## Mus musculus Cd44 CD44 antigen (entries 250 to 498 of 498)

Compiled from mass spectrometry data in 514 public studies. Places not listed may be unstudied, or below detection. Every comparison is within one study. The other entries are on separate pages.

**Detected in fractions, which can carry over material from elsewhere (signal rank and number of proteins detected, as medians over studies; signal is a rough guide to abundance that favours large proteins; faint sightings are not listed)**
bone marrow neutrophils, neutrophil extracellular traps	no. 160 of 4600 (1 study)
bone marrow-derived macrophages, phagosomes	no. 110 of 2100 (1 study)
brain endothelial cells, extracellular vesicles	no. 170 of 4900 (1 study)
T-cell blasts, T-cell immunological synaptosomes	no. 140 of 3300 (1 study)
cytotoxic T cells, extracellular vesicles	no. 96 of 1100 (2 studies, 73 to 120)
small intestinal epithelial cells, membranes	no. 250 of 6400 (1 study)
MC38 cells, culture medium	no. 140 of 1800 (1 study)
cancer-associated fibroblasts, culture medium	no. 200 of 3400 (1 study)
TKE2 cells, extracellular vesicles	no. 120 of 1200 (1 study)
pancreatic cancer cells, culture medium	no. 190 of 2800 (1 study)
B16-F10 cells, extracellular vesicles	no. 140 of 1400 (2 studies, 100 to 170)
induced regulatory T cells, cell surface	no. 170 of 2400 (1 study)
keratinocytes, culture medium	no. 66 of 330 (1 study)
reprogrammed hepatocytes, culture medium	no. 150 of 1700 (1 study)
RAW264.7 cells, phagosomes	no. 200 of 2800 (1 study)
cultured cancer cell lines, extracellular vesicles	no. 140 of 1400 (1 study)
RAW264.7 cells, exosomes	no. 110 of 790 (1 study)
gonadal white adipocytes, culture medium	no. 330 of 6900 (1 study)
Melan-A cells, extracellular vesicles	no. 120 of 830 (1 study)
COPI vesicles	no. 100 of 560 (1 study)
RAW264.7 osteoclast-like cells, extracellular vesicles	no. 110 of 610 (1 study)
dental epithelium, cytoplasm	no. 120 of 790 (1 study)
embryonic fibroblasts, membranes	no. 280 of 3700 (1 study)
bone marrow-derived dendritic cells, phagosomes	no. 220 of 2300 (1 study)
dental epithelium, nucleus	no. 210 of 2000 (1 study)
mesothelial cells, membranes	no. 370 of 6000 (1 study)
C2C12 myotubes, culture medium	no. 180 of 1200 (1 study)
J774 macrophages, light membranes	no. 370 of 3100 (1 study)
K7M2 cells, extracellular vesicles	no. 190 of 700 (1 study)
pancreas, extracellular matrix-enriched fraction	no. 250 of 1200 (1 study)
blood serum, glycoprotein enrichment	no. 180 of 600 (1 study)
4T1 cells, extracellular vesicles	no. 250 of 1100 (1 study)
MC3T3-E1 cells, matrix vesicles	no. 320 of 1600 (1 study)
Tm1 cells, culture medium	no. 270 of 940 (1 study)
retina, membranes	no. 640 of 4200 (1 study)
dermal microvascular endothelial cells, extracellular vesicles	no. 600 of 3300 (1 study)
lung, nuclear extract	no. 960 of 7400 (1 study)
C2C12 cells, nucleus	no. 850 of 5800 (1 study)
iKras PDAC cells, RNA-bound proteins (OOPS interface)	no. 580 of 2200 (1 study)
embryonic fibroblasts, chromatin gradient fraction 2	no. 540 of 1900 (1 study)
tail tendon, soluble fraction	no. 680 of 2500 (1 study)
small intestinal epithelial cells, cytosol	no. 1000 of 4900 (1 study)
bone marrow, cytoplasm	no. 1300 of 7300 (1 study)
C2C12 cells, cytoplasm	no. 1300 of 6900 (1 study)
hepatic stellate cells, cytosol	no. 880 of 3100 (1 study)

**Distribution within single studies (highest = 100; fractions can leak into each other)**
liver 100, brain 22, kidney 20
lung 100, spleen 10
cultured microglia 100, BV-2 cells 71
bone marrow 100, spleen 78, lung 56, large intestine 46, down to heart 9
paw skin 100, sciatic nerve 91, dorsal root ganglion 69, dorsal spinal cord 49
fractions of 4T1 cells: small extracellular vesicles 100, 2800 g pellet 85, large extracellular vesicles 70, motile vesicles 33, down to blebbisomes 19

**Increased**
low-quality vs standard-quality feeder layer, medium at 6 h [conditioned medium of lethally irradiated mouse 3T3-J2 fibroblast feeder cells]: 3.9-fold (n=3)
low-quality vs standard-quality feeder layer, medium at 16 h [conditioned medium of lethally irradiated mouse 3T3-J2 fibroblast feeder cells]: 2.9-fold (n=3)
obese vs lean mice, ultracentrifugation-isolated AdEVs [adipocyte-derived extracellular vesicles from epididymal white adipose tissue of male C57BL/6J mice, isolated by ultracentrifugation]: 3-fold (n=4)
obese vs lean mice, SEC-isolated AdEVs [adipocyte-derived extracellular vesicles from epididymal white adipose tissue of male C57BL/6J mice, isolated by size-exclusion chromatography]: 2.2-fold (n=4)
high-fat diet vs normal chow diet [aorta arch of adult male Ldlr-/- mice]: 4.1-fold (n=5)
angiotensin II infusion vs no angiotensin II, in control mice [whole aorta of Srf-floxed mice treated with tamoxifen]: 1.7-fold (n=6)
LPS + IL-4 stimulation vs naive [primary B cells from mouse lymph nodes, activated in culture]: 4.4-fold (n=3)
rapamycin vs no rapamycin, both with anti-IgM + anti-CD40 + IL-4 [primary B cells from mouse lymph nodes, activated in culture]: 2-fold (n=3)
activated vs naive [primary B cells from mouse lymph nodes]: 6-fold (n=3)
LPS and IL-4 (24 h) vs naive [CD19+ B cells sorted from lymph nodes of adult C57BL/6 mice]: 6.3-fold (n=3)
TLR9 ligand added vs none, in wild-type B cells stimulated with anti-IgM and anti-CD40 [splenic CD23+ B cells from mice, purified and stimulated in vitro]: 1.8-fold (n=4)
TLR9 ligand added vs none, in Rock1 knockout B cells stimulated with anti-IgM and anti-CD40 [splenic CD23+ B cells from mice, purified and stimulated in vitro]: 1.6-fold (n=4)
anti-CD40 (40 h) vs naive [B cells purified from lymph nodes of adult C57BL/6 mice]: 3-fold (n=3)
anti-CD40 + IL-4 (40 h) vs naive [B cells purified from lymph nodes of adult C57BL/6 mice]: 8.2-fold (n=3)
anti-IgM (40 h) vs naive [B cells purified from lymph nodes of adult C57BL/6 mice]: 6.7-fold (n=3)
anti-IgM + anti-CD40 (40 h) vs naive [B cells purified from lymph nodes of adult C57BL/6 mice]: 6.2-fold (n=3); this study has 2 more such comparisons
sorafenib vs DMSO [C2C12 mouse myotubes]: 1.5-fold (n=3)
CD3/CD28 activation for 24 h vs non-stimulated, empty vector [primary CD4+ T cells from mice transduced with an empty vector]: 2.4-fold (n=4)
CD3/CD28 activation for 48 h vs non-stimulated, empty vector [primary CD4+ T cells from mice transduced with an empty vector]: 1.6-fold (n=4)
Foxk1 knockout vs wild type, CD3/CD28 stimulation for 24 h [CD8+ T cells from wild-type mice]: 1.6-fold (n=4)
CD3/CD28 stimulation for 48 h vs not stimulated, Foxk1 knockout [CD8+ T cells from wild-type mice]: 11-fold (n=4)
A30P alpha-synuclein transgenic vs wild type, at 18 months of age [cerebrospinal fluid of mice]: 2.9-fold (n=6)
18 months vs 3 months of age, A30P transgenic [cerebrospinal fluid of mice]: 3.8-fold (n=6)
wild-type C. rodentium-attached cells (6 dpi) vs uninfected [EpCAM+ colonic epithelial cells sorted from distal colon of C57BL/6 mice]: 1.5-fold (n=3)
CRM12 C. rodentium-attached cells (6 dpi) vs uninfected [EpCAM+ colonic epithelial cells sorted from distal colon of C57BL/6 mice]: 1.4-fold (n=3)
lysolecithin lesion at 7 dpi vs no injection [corpus callosum of mice]: quantified only in 7 dpi (n=4)
lysolecithin lesion at 14 dpi vs no injection [corpus callosum of mice]: quantified only in 14 dpi (n=5)
CYLD-deficient vs wild-type, day 3 of reprogramming [mouse embryonic fibroblasts and early iPSC colonies during reprogramming with Yamanaka factors]: 3.9-fold (n=3)
Dmxl1 and Dmxl2 double knockout vs control sgRNA [conditioned Opti-MEM medium (secretome) of doxycycline-induced Cas9 mouse embryonic fibroblasts]: 5.3-fold (n=5)
CLPP siRNA vs non-targeting control siRNA [mouse embryonic fibroblasts]: 2-fold (n=4)
8 weeks high-fat diet vs 8 weeks regular chow [epididymal visceral white adipose tissue of mice]: 4-fold (n=5)
4 weeks high-fat diet then 4 weeks chow vs 8 weeks regular chow [epididymal visceral white adipose tissue of mice]: 4.6-fold (n=5)
Elp3 knockout vs control, both DMSO [mouse EPP2 pancreatic cancer cells with doxycycline-induced Cas9]: 1.7-fold (n=5)
RDEB vs wild type, 3-4 weeks old [forepaws of mice]: 1.9-fold (n=3)
heterozygous Chchd10 mutant knock-in vs wild type [heart tissue of mice]: 2.2-fold (n=4)
6-AN/Cys@ZIF-8 (24 h) vs untreated [mouse Hepa1-6 hepatoma cells]: 1.5-fold (n=4)
pilocarpine-induced status epilepticus vs mock treatment, both 24 h after, diazepam given to both [hippocampus of adult male C57BL/6N mice]: 1.4-fold (n=4)
Tg-SwDI vs wild type, both placebo treated [hippocampus of female mice]: 1.5-fold (n=4)
day 4 neutrophils vs day 0 progenitors, control cells [neutrophils differentiated from mouse Hoxb8 cells for 4 days vs mouse Hoxb8 cell-derived progenitors, before differentiation]: 1.8-fold (n=3)
Kras G12D induction (doxycycline 24 h) vs uninduced [RNA-crosslinked protein interface fraction (OOPS) of mouse iKras pancreatic ductal adenocarcinoma cells]: 1.6-fold (n=6)
LPS (24 h) vs untreated, in wild type cells [immortalized adult-derived mouse microglial (IMG) cells]: 1.5-fold (n=3)
wild-type Citrobacter rodentium infection vs uninfected [intestinal epithelial cells isolated from the colon of mice]: 1.9-fold (n=2)
Coxiella burnetii infection vs uninfected [extracellular vesicles from J774 mouse macrophage cultures]: 1.8-fold
unilateral ureteral obstruction vs sham operation [kidney of adult mice]: quantified only in UUO (n=5)
sepsis-associated acute kidney injury vs sepsis without kidney injury, both 24 h after LPS [kidney of adult male C57BL/6 mice]: 5.2-fold (n=6)
ischemia-reperfusion injury vs sham, both on methionine-deprived diet [kidney of male mice]: 2-fold (n=3)
liver-specific Uox knockout vs control [kidney of mice with hepatocyte-specific Uox deletion and control mice]: 4.2-fold (n=6)
anti-THSD7A IgG vs control IgG, in wild-type mice [isolated glomeruli of mice]: 1.6-fold (n=7)
podocyte-specific Thsd7a knockout vs wild type, both injected with control IgG [isolated glomeruli of mice]: 1.8-fold (n=8)
high-fat diet, L-NAME and chronic hypoxia vs standard chow diet [left ventricle of adult mice]: 3.1-fold (n=5)
postnatal day 1 vs embryonic day 15.5, wild type [whole lenses of postnatal day 1 C57BL/6J mice vs whole lenses of embryonic day 15.5 C57BL/6J mice]: 1.4-fold (n=3)
postnatal day 30 vs postnatal day 1, wild type [whole lenses of postnatal day 30 C57BL/6J mice vs whole lenses of postnatal day 1 C57BL/6J mice]: 1.8-fold (n=3)
Slc6a6 (TauT) knockout vs wild type [Lin-negative leukemia stem cells sorted from spleens of leukemic mice]: 1.6-fold (n=5)
CDAHFD vs regular chow [liver of mice]: 2.5-fold (n=6)
CCl4 vs olive oil control [liver of male C57BL/6 mice]: 1.9-fold (n=3)
hepatocyte Tsc1 knockout with RagA GTP vs wild type [livers of adult female mice after 24 h fasting]: 1.5-fold (n=4)
high-fat diet with ethanol in drinking water vs untreated [peptidisc membrane protein library from liver of mice]: quantified only in Liver HFD+ethanol (n=3)
C26 tumour-bearing cachexia vs PBS control, both vehicle-treated [liver of adult male CD2F1 mice]: 2.7-fold (n=4)
fast food-mimicking diet vs low-fat diet, both at 22 °C for 24 weeks [liver of adult male mice]: 1.7-fold (n=6)
high-fat diet vs normal chow diet [liver of mice]: 2-fold (n=8)
LPS vs saline control [lung of adult male C57BL/6 mice]: 1.7-fold (n=3)
LPS plus insulin vs saline control [lung of adult male C57BL/6 mice]: 1.7-fold (n=3)
bleomycin-induced fibrosis at day 28 vs healthy day 0 [lung tissue of mice]: 1.6-fold (n=4)
bleomycin vs saline, in Vcan heterozygous mice [lung tissue of mice]: 1.7-fold (n=3)
IgE and IL-4 vs untreated [cultured primary mouse mast cells]: 1.5-fold (n=4)
bafilomycin A1 vs mock [MutuDC dendritic cell line from mouse]: 1.5-fold (n=3)
rd10 (vehicle-treated) vs normal C57BL/6J [neural retina of mice at postnatal day 18]: 2.2-fold (n=4)
cerulein-induced acute pancreatitis vs sham [pancreas of mice]: 5-fold (n=6)
IFN-γ and LPS (24 h) vs untreated [mouse RAW264.7 macrophage cell line]: 2-fold (n=3, technical repeats)
Mycobacterium abscessus infection vs uninfected [microvesicles isolated from culture medium of mouse RAW 264.7 macrophages]: 1.9-fold (n=3)
AdipoR1 knockout vs wild type [neural retina of mice]: quantified only in AdipoR1 KO retina (n=6)
Rho P23H/WT retinitis pigmentosa model vs wild type [retinas of adult C57BL/6J mice]: 2.6-fold (n=8)
rd10 retinal degeneration vs wild type [retinas of young adult C57BL/6J mice raised in the dark until P28 then in cyclic light]: quantified only in rd10 (n=6)
Pkp2 conditional knockout vs control [right ventricle of mice]: 1.8-fold (n=5)
high-fat diet, L-NAME and chronic hypoxia vs standard chow diet [right ventricle of adult mice]: 2.4-fold (n=4)
chronic hypoxia vs standard chow diet (normoxia) [right ventricle of adult mice]: 2-fold (n=4)
spared nerve injury vs sham surgery, 14 days after [sciatic nerve of 4-week-old female mice]: 1.5-fold (n=5)
spared nerve injury vs sham surgery, 14 days after [sciatic nerve of 4-week-old male mice]: 1.8-fold (n=6)
skin incision vs sham [skin of mice]: 2.1-fold (n=3)
imiquimod with vehicle gel vs vehicle gel only [back skin of adult mice]: 2-fold (n=6)
activated (CD11a-positive) vs control (CD11a-negative) CD4+ T cells, in P2rx7 knockout mice [flow-sorted splenic CD4+ T cells from Plasmodium chabaudi-infected mice at day 6 of infection]: quantified only in P2rx7-/- activated (n=3)
smooth muscle-specific LRP1 knockout vs wild type [superior mesenteric artery of 14-week-old mice]: 1.7-fold (n=4)
hypoxia vs normoxia, wild type [murine T cells]: 2.4-fold (n=4)
corneal abrasion (18 h) vs basal, in Pax6+/+ mice [tears of adult female mice]: 3.5-fold (n=5)
IL-33 (day 19) vs PBS [urine of mice]: 1.7-fold (n=3)

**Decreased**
trametinib plus nintedanib (3 days) vs untreated [secreted proteins in concentrated culture supernatant of mouse 9091 pancreatic cancer cells]: 4.3-fold (n=3)
trametinib plus nintedanib (7 days) vs untreated [secreted proteins in concentrated culture supernatant of mouse 9091 pancreatic cancer cells]: 6.8-fold (n=3)
leukemia with heterozygous mutant IL7R vs control pro/pre-B cells [sorted CD45-intermediate B220-intermediate IgM-negative pro- and pre-B cell precursors from bone marrow of mice]: 2.1-fold (n=3)
Zbed6 knockout vs wild type [C2C12 mouse myoblast cells]: 2.8-fold
Igf2 GGCT motif deletion vs wild type [C2C12 mouse myoblast cell lysates]: 2.6-fold
PD184352 (2 uM) vs no inhibitor, both GP33-stimulated for 24 h [CD8 T cells sorted from lymph nodes of P14 TCR-transgenic mice after in vitro peptide stimulation]: 2-fold (n=3)
C. rodentium-attached vs non-attached cells, wild-type infection at 6 dpi [EpCAM+ colonic epithelial cells sorted from distal colon of C57BL/6 mice]: 2.7-fold (n=3)
C. rodentium-attached vs non-attached cells, CRM12 infection at 6 dpi [EpCAM+ colonic epithelial cells sorted from distal colon of C57BL/6 mice]: 2.1-fold (n=3)
oxaliplatin (50 uM, 48 h) vs vehicle [cultured dorsal root ganglion explants of adult wild-type mice]: 1.9-fold (n=4)
day 3 vs day 0 of reprogramming, wild-type [mouse embryonic fibroblasts and early iPSC colonies during reprogramming with Yamanaka factors]: 5.4-fold (n=3)
day 3 vs day 0 of reprogramming, CYLD-deficient [mouse embryonic fibroblasts and early iPSC colonies during reprogramming with Yamanaka factors]: 3.1-fold (n=3)
Clpp knockout plus Lonp1 knockdown vs control [immortalized mouse embryonic fibroblasts]: 1.7-fold (n=3)
Lonp1 siRNA knockdown vs non-targeting siRNA, both in Clpp knockout cells [immortalized mouse embryonic fibroblasts]: 1.6-fold (n=3)
Kdm5b knockout pool vs wild type, both with LPS for 24 h [immortalized adult-derived mouse microglial (IMG) cells]: 1.7-fold (n=3)
Pam3CSK4 (100 ng/mL, 6 h) vs untreated [immortalized bone-marrow-derived macrophages from mice]: 2.5-fold (n=3)
Pam3CSK4 priming then transfected Kdo2-lipid A vs untreated [immortalized bone-marrow-derived macrophages from mice]: 2.5-fold (n=3)
Pam3CSK4 priming then transfected lipid IVa vs untreated [immortalized bone-marrow-derived macrophages from mice]: 2-fold (n=3)
differentiated enterocyte-like state (Wnt inhibition with IWP-2) vs crypt-like state (Wnt stimulation with CHIR99021) [mini-gut organoids grown from mouse Lgr5+ intestinal stem cells in Matrigel]: 17-fold (n=3)
differentiated (Wnt inhibition, IWP-2) vs crypt-like (Wnt stimulation, CHIR99021) [mini-gut organoids grown in Matrigel from mouse Lgr5+ intestinal stem cells]: 17-fold (n=3)
Foxn1 overexpression vs GFP control, both in normoxia [cultured mouse keratinocytes co-cultured with dermal fibroblasts]: 1.5-fold
4 weeks vs 1 week of age [kidney of C57BL/6J mice]: 2.6-fold (n=10)
NPLC0393 vs no NPLC0393, both with CCl4 [liver of male C57BL/6 mice]: 1.6-fold (n=3)
4 weeks vs 1 week of age [liver of C57BL/6J mice]: 2.3-fold (n=10)
lanifibranor (30 mg/kg, 21 days) vs vehicle [liver of female Lal-/- (lysosomal acid lipase-deficient) mice]: 1.7-fold (n=4)
450 mOsm/l medium vs 350 mOsm/l control, both at 37 °C [quiescent primary lung fibroblasts from mice, grown to confluence in culture]: 1.7-fold (n=2)
Ba-EVs (periodontitis model) vs control EVs [extracellular vesicles from mouse macrophage cultures]: 2.2-fold (n=3)
Ndufs4 knockout vs non-targeting control [allograft tumors of mouse melanoma cells grown in C57BL/6 mice]: 1.5-fold (n=4)
tirapazamine-resistant subline (kept in 5 µM tirapazamine) vs parental line [mouse MH22a hepatoma cells]: 3.1-fold (n=3)
BB94 vs DMSO [conditioned medium of cultured pancreatic cancer cells derived from KPCP mouse tumors]: 5.3-fold (n=3)
24 h 2D culture of primary hepatocytes vs whole liver [primary hepatocytes isolated from liver of adult male C57BL/6NTac mice and 2D-cultured vs liver of adult male C57BL/6NTac mice]: quantified only in Liver (n=8)
cold (5 °C) vs thermoneutral (30 °C), 3 weeks [subcutaneous white adipose tissue of male C57BL/6J mice]: 1.5-fold (n=5)
proximal tubule megalin deletion vs Cre-negative control, before cardiac arrest and CPR [24 h urine collections from adult LRP2(fl/fl);apoE-Cre mice]: 4-fold (n=2)
4 weeks of hormone pellet vs before treatment [urine of mice]: 2.9-fold (n=8)

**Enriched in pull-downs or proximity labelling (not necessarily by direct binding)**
FZD4-BioID pull-down vs GFP-BioID pull-down [streptavidin pull-downs of V5-FZD4-BioID from mouse bEnd.3 brain endothelial cells vs streptavidin pull-downs of GFP-BioID from mouse bEnd.3 brain endothelial cells]: quantified only in FZD4 bait (n=2)
VGLL3-Flag pull-down vs empty vector control, differentiated myotubes [anti-FLAG pull-downs from mouse C2C12 myotubes differentiated for 72 h and transduced with retrovirus]: 2-fold (n=3)
V5-ETV1 anti-V5 pull-down vs V5 peptide-competed control [anti-V5 immunoprecipitates from mouse embryonic fibroblasts expressing V5-tagged ETV1]: 2.3-fold (n=2)
anti-IgLON5 antibody-induced IgLON5 cluster proximity labeling vs control IgG labeling [primary hippocampal neurons from wild-type neonatal mice cultured to DIV12, biotinylated by antibody-guided proximity labeling]: 32-fold (n=4)
HRP-coated E. coli phagosome labeling vs unlabeled E. coli control [phagosome lumen proximity-labeling pull-downs from immortalized mouse bone marrow-derived macrophages]: quantified only in HRP E. coli (n=3)
hydroxylamine-treated vs no-hydroxylamine control, untreated cells [acyl-biotin exchange pull-downs from immortalized mouse bone marrow-derived macrophages]: quantified only in untreated HA+ (n=3)
hydroxylamine-treated vs no-hydroxylamine control, LPS-stimulated cells [acyl-biotin exchange pull-downs from immortalized mouse bone marrow-derived macrophages]: quantified only in LPS HA+ (n=3)
TGM1 pull-down vs control pull-down [neutravidin pull-downs from mouse splenocytes]: quantified only in TGM1 (n=3)
TGM4 pull-down vs control pull-down [neutravidin pull-downs from mouse splenocytes]: quantified only in TGM4 (n=3)

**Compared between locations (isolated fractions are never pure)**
big EVs vs small EVs [Mus musculus 4T1 cells]: 1.9-fold lower (n=3)
MoVes vs small EVs [extracellular vesicles from mouse 4T1 breast cancer cells]: 2.7-fold lower (n=3)
MoVes vs large EVs [extracellular vesicles from mouse 4T1 breast cancer cells]: 2.5-fold lower (n=3)
distal vs proximal colon epithelium [Mus musculus]: 2.4-fold lower (n=4)
kidney vs brain [Mus musculus]: 2.3-fold lower (n=2)
abscess vs cortex, 4 days post infection [Mus musculus]: 7.3-fold higher (n=3)
Lgr5-high cells vs Lgr5-low cells [Mus musculus]: 3.9-fold lower (n=12)
liver vs brain [Mus musculus]: 4.5-fold higher (n=2)
liver vs brain [Mus musculus]: 1.6-fold lower (n=2)
lung vs kidney [Mus musculus]: quantified only in lung (n=3)
lung vs liver, ZT7 [Mus musculus nuclear extract]: 33-fold higher (n=3)
lung vs liver, ZT10 [Mus musculus nuclear extract]: 13-fold higher (n=3)
outer nuclear layer vs photoreceptor segments, in control mice [Mus musculus]: 2.6-fold higher (n=6)
TIS vs parental cell lysate [Mus musculus T-cell blasts]: 26-fold higher (n=3)
exosomes vs parental cell lysate [Mus musculus T-cell blasts]: 66-fold higher (n=3)
TIS vs parental cell lysate [Mus musculus T-cell blasts]: 12-fold higher (n=3)
exosomes vs parental cell lysate [Mus musculus T-cell blasts]: 38-fold higher (n=3)
thymus vs spleen [Mus musculus]: quantified only in spleen (n=3)

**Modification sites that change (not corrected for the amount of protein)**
S370 O-GalNAc glycosylation (P15379): Galnt3 knockout vs wild type [submandibular gland of six-month-old male mice]: 1.5-fold higher (n=2)
S563 O-GalNAc glycosylation (P15379): Galnt3 knockout vs wild type [submandibular gland of six-month-old female mice]: 7.4-fold higher (n=2)
S563 O-GalNAc glycosylation (P15379): Galnt3 knockout vs wild type [submandibular gland of six-month-old male mice]: 25-fold higher (n=2)
S663 O-GalNAc glycosylation (P15379): Galnt3 knockout vs wild type [submandibular gland of six-month-old female mice]: 160-fold lower (n=2)
S663 O-GalNAc glycosylation (P15379): Galnt3 knockout vs wild type [submandibular gland of six-month-old male mice]: 7.1-fold lower (n=2)
S733 phosphorylation (P15379): pilocarpine-induced status epilepticus vs mock treatment, both 4 h after, diazepam given to both [hippocampus of adult male C57BL/6N mice]: 1.4-fold higher (n=4)
S742 phosphorylation (P15379): insulin stimulation vs no insulin, both untreated [3T3-L1 adipocytes differentiated in culture from fibroblasts]: 1.7-fold lower (n=4)
S742 phosphorylation (P15379): chronic insulin vs untreated, both insulin-stimulated [mouse 3T3-L1 adipocytes differentiated in culture]: 2.1-fold higher (n=4)
S742 phosphorylation (P15379): dexamethasone vs untreated, both insulin-stimulated [mouse 3T3-L1 adipocytes differentiated in culture]: 1.7-fold lower (n=4)
S742 phosphorylation (P15379): TNF vs untreated, both insulin-stimulated [mouse 3T3-L1 adipocytes differentiated in culture]: 8.4-fold higher (n=4)
S742 phosphorylation (P15379): TNF vs untreated, both unstimulated [mouse 3T3-L1 adipocytes differentiated in culture]: 7.3-fold higher (n=4)
S742 phosphorylation (P15379): ruxolitinib and EPO vs EPO alone, wild-type JAK2 [mouse Ba/F3 pro-B cells expressing JAK2]: 2.1-fold higher (n=4)
S742 phosphorylation (P15379): quizartinib (24 h) vs untreated [mouse Ba/F3 cells expressing FLT3-ITD with the insertion in the juxtamembrane domain]: 1.6-fold higher (n=4)
S742 phosphorylation (P15379): 450 mOsm/l medium vs 350 mOsm/l control, both at 37 °C [quiescent primary lung fibroblasts from mice, grown to confluence in culture]: 1.4-fold lower (n=2)
S742 phosphorylation (P15379): norepinephrine (30 min) vs untreated [isolated pancreatic islets of mice]: 1.3-fold lower (n=3)
S754 phosphorylation (P15379): TNF vs untreated, both insulin-stimulated [mouse 3T3-L1 adipocytes differentiated in culture]: 6.9-fold higher (n=4)
S754 phosphorylation (P15379): TNF vs untreated, both unstimulated [mouse 3T3-L1 adipocytes differentiated in culture]: 10-fold higher (n=4)
S754 phosphorylation (P15379): Fgfr2 lacking exon 18 overexpression vs GFP [mouse NMuMG mammary epithelial cells stably expressing the indicated construct]: 1.6-fold higher (n=4)
S771 phosphorylation (P15379): TNF vs untreated, both insulin-stimulated [mouse 3T3-L1 adipocytes differentiated in culture]: 7.7-fold higher (n=4)
S771 phosphorylation (P15379): JAK2 V617F vs wild-type JAK2, both untreated [mouse Ba/F3 pro-B cells expressing JAK2]: 2.6-fold lower (n=4)
S771 phosphorylation (P15379): ruxolitinib and EPO vs EPO alone, wild-type JAK2 [mouse Ba/F3 pro-B cells expressing JAK2]: 2.1-fold lower (n=4)
T199 O-GalNAc glycosylation (P15379): Galnt3 knockout vs wild type [submandibular gland of six-month-old female mice]: 3.2-fold higher (n=2)
T203 O-GalNAc glycosylation (P15379): Galnt3 knockout vs wild type [submandibular gland of six-month-old female mice]: 11-fold lower (n=2)
T203 O-GalNAc glycosylation (P15379): Galnt3 knockout vs wild type [submandibular gland of six-month-old male mice]: 4.5-fold lower (n=2)
T207 O-GalNAc glycosylation (P15379): Galnt3 knockout vs wild type [submandibular gland of six-month-old female mice]: 3.3-fold lower (n=2)
T207 O-GalNAc glycosylation (P15379): Galnt3 knockout vs wild type [submandibular gland of six-month-old male mice]: 1.6-fold lower (n=2)
T398 O-GalNAc glycosylation (P15379): Galnt3 knockout vs wild type [submandibular gland of six-month-old female mice]: 5.4-fold lower (n=2)
T398 O-GalNAc glycosylation (P15379): Galnt3 knockout vs wild type [submandibular gland of six-month-old male mice]: 2-fold lower (n=2)
T433 O-GalNAc glycosylation (P15379): Galnt3 knockout vs wild type [submandibular gland of six-month-old female mice]: 32-fold lower (n=2)
T433 O-GalNAc glycosylation (P15379): Galnt3 knockout vs wild type [submandibular gland of six-month-old male mice]: 2.1-fold lower (n=2)
T475 O-GalNAc glycosylation (P15379): Galnt3 knockout vs wild type [submandibular gland of six-month-old female mice]: 240-fold lower (n=2)
T475 O-GalNAc glycosylation (P15379): Galnt3 knockout vs wild type [submandibular gland of six-month-old male mice]: 43-fold lower (n=2)
T485 O-GalNAc glycosylation (P15379): Galnt3 knockout vs wild type [submandibular gland of six-month-old female mice]: 390-fold lower (n=2)
T485 O-GalNAc glycosylation (P15379): Galnt3 knockout vs wild type [submandibular gland of six-month-old male mice]: 91-fold lower (n=2)
T517 O-GalNAc glycosylation (P15379): Galnt3 knockout vs wild type [submandibular gland of six-month-old female mice]: 1.4-fold higher (n=2)
T517 O-GalNAc glycosylation (P15379): Galnt3 knockout vs wild type [submandibular gland of six-month-old male mice]: 5.6-fold higher (n=2)
T561 O-GalNAc glycosylation (P15379): Galnt3 knockout vs wild type [submandibular gland of six-month-old male mice]: 6.6-fold higher (n=2)
T562 O-GalNAc glycosylation (P15379): Galnt3 knockout vs wild type [submandibular gland of six-month-old female mice]: 13-fold lower (n=2)
T584 O-GalNAc glycosylation (P15379): Galnt3 knockout vs wild type [submandibular gland of six-month-old male mice]: 5.4-fold higher (n=2)
T586 O-GalNAc glycosylation (P15379): Galnt3 knockout vs wild type [submandibular gland of six-month-old female mice]: 190-fold lower (n=2)
T586 O-GalNAc glycosylation (P15379): Galnt3 knockout vs wild type [submandibular gland of six-month-old male mice]: 130-fold lower (n=2)
T605 O-GalNAc glycosylation (P15379): Galnt3 knockout vs wild type [submandibular gland of six-month-old female mice]: 11-fold higher (n=2)
T610 O-GalNAc glycosylation (P15379): Galnt3 knockout vs wild type [submandibular gland of six-month-old female mice]: 38-fold lower (n=2)
T610 O-GalNAc glycosylation (P15379): Galnt3 knockout vs wild type [submandibular gland of six-month-old male mice]: 2.8-fold lower (n=2)
T614 O-GalNAc glycosylation (P15379): Galnt3 knockout vs wild type [submandibular gland of six-month-old female mice]: 86-fold lower (n=2)
T614 O-GalNAc glycosylation (P15379): Galnt3 knockout vs wild type [submandibular gland of six-month-old male mice]: 20-fold lower (n=2)
T620 O-GalNAc glycosylation (P15379): Galnt3 knockout vs wild type [submandibular gland of six-month-old female mice]: 7.1-fold lower (n=2)
T623 O-GalNAc glycosylation (P15379): Galnt3 knockout vs wild type [submandibular gland of six-month-old female mice]: 3.8-fold lower (n=2)
T623 O-GalNAc glycosylation (P15379): Galnt3 knockout vs wild type [submandibular gland of six-month-old male mice]: 1.6-fold lower (n=2)
T626 O-GalNAc glycosylation (P15379): Galnt3 knockout vs wild type [submandibular gland of six-month-old female mice]: 140-fold lower (n=2)
T626 O-GalNAc glycosylation (P15379): Galnt3 knockout vs wild type [submandibular gland of six-month-old male mice]: 16-fold lower (n=2)
T756 phosphorylation (P15379): HBSS starvation (1 h) vs fed DMEM, in ULK1-re-expressing cells [ULK1/ULK2 double knockout mouse embryonic fibroblasts]: 2-fold lower (n=5)
T756 phosphorylation (P15379): Fgfr2 lacking exon 18 fused to Bicc1 vs full-length Fgfr2 fused to Bicc1 [mouse NMuMG mammary epithelial cells stably expressing the indicated construct]: 2.1-fold higher (n=3)